== Gln-Tyr ==

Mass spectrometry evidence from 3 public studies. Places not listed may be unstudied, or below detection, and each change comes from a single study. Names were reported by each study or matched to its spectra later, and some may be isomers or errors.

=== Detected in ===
* jejunum lumen (Homo sapiens) | 1 study
* A549 cells (Homo sapiens) | 1 study
* A549 cells (Homo sapiens with Rickettsia parkeri) | 1 study
* small intestine lumen (microbial community with Homo sapiens) | 1 study
* stool (microbial community with Homo sapiens) | 1 study